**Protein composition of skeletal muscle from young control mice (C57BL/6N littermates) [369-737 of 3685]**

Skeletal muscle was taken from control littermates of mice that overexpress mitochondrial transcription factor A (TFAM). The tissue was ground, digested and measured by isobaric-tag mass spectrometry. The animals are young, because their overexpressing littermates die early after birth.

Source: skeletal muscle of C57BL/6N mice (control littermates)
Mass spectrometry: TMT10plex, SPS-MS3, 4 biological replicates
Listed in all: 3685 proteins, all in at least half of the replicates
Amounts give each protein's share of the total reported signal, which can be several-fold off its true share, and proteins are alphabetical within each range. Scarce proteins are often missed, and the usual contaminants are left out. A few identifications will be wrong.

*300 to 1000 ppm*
Gene name	Accession
Adsl	P54822
Ankrd2	Q9WV06
Coq9	Q8K1Z0
Cpt1b	Q924X2
Echs1	Q8BH95
Ehbp1l1	Q99MS7
Elob	P62869
Fn1	P11276
Hadh	Q61425
Hnrnpu	Q8VEK3
Hpx	Q91X72
Idh1	O88844
Idh3g	P70404
Myoz3	Q8R4E4
Ndufa13	Q9ERS2
Ndufa4	Q62425
Npepps	Q11011
Oat	P29758
Psma1	Q9R1P4
Psmc1	P62192
Rdx	P26043
Rpl3l	E9PWZ3
Rpl9	P51410
Serpina1c	Q00896
Sh3bgr	Q9WUZ7
Sod2	P09671
Tacc2	E9Q8T1
Uqcrq	Q9CQ69
Usp5	P56399
Ywhag	P61982

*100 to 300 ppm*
Gene	Accession
Aamdc	Q8R0P4
Aars1	Q8BGQ7
Abcf2	Q99LE6
Ablim2	Q8BL65
Adh5	P28474
Adk	P55264
Adprhl1	A0A0N4SVK8
Ago2	Q8CJG0
Ahsg	P29699
Aifm1	Q9Z0X1
Aimp1	P31230
Akap12	Q9WTQ5
Akr1a1	Q9JII6
Aldh6a1	Q9EQ20
Alpk3	Q924C5
Ank1	Q02357
Ank2	Q8C8R3
Ank3	G5E8K5
Anxa11	P97384
Anxa13	Q99JG3
Ap2b1	Q9DBG3
Apoh	Q01339
Arhgdia	Q99PT1
Aspn	Q99MQ4
Asrgl1	Q8C0M9
Atic	Q9CWJ9
Atp1a1	Q8VDN2
Atp1b1	P14094
Atp1b2	P14231
Atp2a3	Q64518
Atp2b1	G5E829
Atp5me	Q06185
Atp6v1e1	P50518
Auh	Q9JLZ3
Bag3	Q9JLV1
Bgn	P28653
Bsg	P18572
Cab39	Q06138
Cacna1s	Q02789
Camk2d	Q6PHZ2
Camk2g	Q923T9
Cap1	P40124
Cap2	Q9CYT6
Capn1	O35350
Capn2	O08529
Capn3	Q64691
Cars1	Q9ER72
Casq2	O09161
Cav1	P49817
Cavin2	Q63918
Cavin4	A2AMM0
Ccdc124	Q9D8X2
Cdc37	Q61081
Ces1c	P23953
Cfb	P04186
Cluh	Q5SW19
Clybl	Q8R4N0
Cndp2	Q9D1A2
Cnn3	Q9DAW9
Copa	Q8CIE6
Copb2	O55029
Cops4	O88544
Cox7a2	P48771
Cpt2	P52825
Csde1	Q91W50
Cttn	Q60598
Cyc1	Q9D0M3
Dag1	Q62165
Dars1	Q922B2
Dctn2	Q99KJ8
Ddx1	Q91VR5
Ddx39b	Q9Z1N5
Ddx3x/D1Pas1	Q62167
Decr1	Q9CQ62
Dnm1l	Q8K1M6
Dpysl3	Q62188
Dst	Q91ZU6
Dysf	Q9ESD7
Ech1	O35459
Ecpas	Q6PDI5
Edf1	Q9JMG1
Eef1b	O70251
Ehd1	Q9WVK4
Eif1ax	Q8BMJ3
Eif2a	Q8BJW6
Eif2s1	Q6ZWX6
Eif2s2	Q99L45
Eif2s3x	Q9Z0N1
Eif3i	Q9QZD9
Eif3j1/Eif3j2	Q3UGC7
Eif4a2	P10630
Eif4a3	Q91VC3
Eif5	P59325
Eif5b	Q05D44
Eml1	D3Z4J9
Epb41l2	O70318
Fermt2	Q8CIB5
Fgg	Q8VCM7
Fhl3	Q9R059
Fkbp7	O54998
Fubp1	Q91WJ8
Fus	P56959
Fyco1	Q8VDC1
G3bp1	P97855
Ganab	Q8BHN3
Gart	Q64737
Gatd3	Q9D172
Gc	P21614
Gdi2	Q61598
Gfm1	Q8K0D5
Glo1	Q9CPU0
Glod4	Q9CPV4
Glrx3	Q9CQM9
Gmpr	Q9DCZ1
Golga3	P55937
Golga4	Q91VW5
Gpx7	Q99LJ6
Grb2	Q60631
Grhpr	Q91Z53
Gspt1	Q8R050
Gstm2	P15626
H1-4	P43274
H2az2/H2az1	Q3THW5
Hars1	Q61035
Hectd1	Q69ZR2
Hibch	Q8QZS1
Hist2h2aa1/H2ac20	Q6GSS7
Hmgb2	P30681
Hmgcl	P38060
Hnrnpa0	Q9CX86
Hnrnpab	Q99020
Hnrnpc	Q9Z204
Hnrnpd	G5E8G0
Hnrnpl	G5E924
Homer1	Q9Z2Y3
Hspa1a/Hspa1b	Q61696
Hspb2	Q99PR8
Hsph1	Q61699
Iars1	Q8BU30
Iars2	Q8BIJ6
Ilk	O55222
Impdh2	P24547
Iqgap1	Q9JKF1
Itgb1	P09055
Jph2	Q9ET78
Kars1	Q99MN1
Khsrp	Q3U0V1
Klhl31	Q8BWA5
Kng1	O08677
Lars1	Q8BMJ2
Letm1	Q9Z2I0
Limch1	Q3UH68
Lmcd1	Q8VEE1
Lrpap1	P55302
Lrrc47	Q505F5
Lrrfip1	A0A087WPK3
Lta4h	P24527
Macroh2a1	Q9QZQ8
Map2k1	P31938
Map2k3	O09110
Map2k6	P70236
Mapk1	P63085
Mapt	P10637
Matr3	Q8K310
Mccc1	Q99MR8
Metap2	O08663
Mlf1	Q8JZS2
Mlip	Q5FW52
Mmut	P16332
Mob1a/Mob1b	Q921Y0
Mvp	Q9EQK5
Myh14	Q6URW6
Myl6	Q60605
Myl6b	Q8CI43
Mylk2	Q8VCR8
Myo18b	E9PV66
Myo1c	Q9WTI7
Nampt	Q99KQ4
Napa	Q9DB05
Ndufa12	Q7TMF3
Ndufa2	Q9CQ75
Ndufa7	Q9Z1P6
Ndufa9	Q9DC69
Ndufb4	Q9CQC7
Ndufs4	Q9CXZ1
Nedd4	P46935
Nefl	P08551
Nefm	P08553
Nes	Q6P5H2
Nexn	Q7TPW1
Nherf2	Q9JHL1
Nipsnap2	O55126
Nit2	Q9JHW2
Nono	Q99K48
Npm1	Q61937
Nsfl1c	Q9CZ44
Nt5c3a	Q9D020
Numa1	E9Q7G0
Nutf2	P61971
Obsl1	D3YYU8
Ola1	Q9CZ30
Opa1	P58281
Osbp	Q3B7Z2
Ostf1	Q62422
P4ha1	Q60715
Pacsin2	Q9WVE8
Pacsin3	Q99JB8
Padi2	Q08642
Paics	Q9DCL9
Palld	Q9ET54
Parp1	P11103
Pcbp2	A0A2R8VHP9
Pcca	Q91ZA3
Pcmt1	P23506
Pdap1	Q3UHX2
Pdcd6ip	Q9WU78
Pdia6	Q3TML0
Pdlim1	O70400
Pfdn5	Q9WU28
Pfn1	P62962
Phka1	P18826
Phkb	Q7TSH2
Phkg1	P07934
Pitrm1	Q8K411
Plin1	Q8CGN5
Plpbp	Q9Z2Y8
Ppid	Q9CR16
Ppm1b	Q99NF7
Ppp1r2	Q9DCL8
Prdx2	Q61171
Prelp	Q9JK53
Prkaca	P05132
Prkar1a	Q9DBC7
Prxl2b	Q9DB60
Psmb1	O09061
Psmc2	P46471
Psmc4	P54775
Psmc6	P62334
Psmd1	Q3TXS7
Psmd12	Q9D8W5
Psmd2	Q8VDM4
Psmd3	P14685
Psmd9	Q9CR00
Ptges2	Q8BWM0
Ptpn11	P35235
Purb	O35295
Qdpr	Q8BVI4
Rack1	P68040
Ranbp1	P34022
Ranbp2	Q9ERU9
Rbmx	Q9WV02
Rcn1	Q05186
Rcn3	Q8BH97
Rnh1	Q91VI7
Rock2	P70336
Rpl12	P35979
Rpl13	P47963
Rpl14	Q9CR57
Rpl15	Q9CZM2
Rpl18	P35980
Rpl22	P67984
Rpl23	P62830
Rpl31	P62900
Rpl34	Q9D1R9
Rpl35	Q6ZWV7
Rpl35a	O55142
Rpl8	P62918
Rplp0	P14869
Rpn1	Q91YQ5
Rps10	P63325
Rps11	P62281
Rps12	P63323
Rps14	P62264
Rps15	P62843
Rps19	Q9CZX8
Rps20	P60867
Rps23	P62267
Rps24	P62849
Rps25	P62852
Rps28	P62858
Rps5	P97461
Rps6ka3	P18654
Rps9	Q6ZWN5
Rpsa	P14206
Rtcb	Q99LF4
RTRAF	Q9CQE8
S100a10	P08207
S100a9	P31725
Sec23a	Q01405
Septin2	P42208
Septin7	O55131
Serpinb1a	Q9D154
Serpinb6	Q60854
Serpinc1	P32261
Sf3b2	Q3UJB0
Sgta	Q8BJU0
Slc25a3	Q8VEM8
Slc25a5	P51881
Smc3	Q9CW03
Snrnp200	Q6P4T2
Sntb1	Q99L88
Snx2	Q9CWK8
Spr	Q91XH5
Srpra	Q9DBG7
Srsf1	Q6PDM2
Ssb	P32067
St13	Q99L47
Strap	Q9Z1Z2
Sun2	Q8BJS4
Synpo	Q8CC35
Taco1	Q8K0Z7
Tagln2	Q9WVA4
Tardbp	Q921F2
Tf	Q921I1
Tfrc	Q62351
Tgm2	P21981
Thop1	Q8C1A5
Timm44	O35857
Tjp1	B9EHJ3
Tnni1	Q9WUZ5
Tnnt1	O88346
Tns1	E9Q0S6
Tpm4	Q6IRU2
Tpp2	Q64514
Trap1	Q9CQN1
Trdn	E9Q9K5
Trim54	Q9ERP3
Txlnb	Q8VBT1
Txnl1	Q8CDN6
Ufc1	Q9CR09
Upf1	Q9EPU0
Usp15	Q8R5H1
Usp47	Q8BY87
Utrn	E9Q6R7
Vapb	Q9QY76
Vars1	Q9Z1Q9
Vwa5a	Q99KC8
Vwa8	Q8CC88
Ywhaz	P63101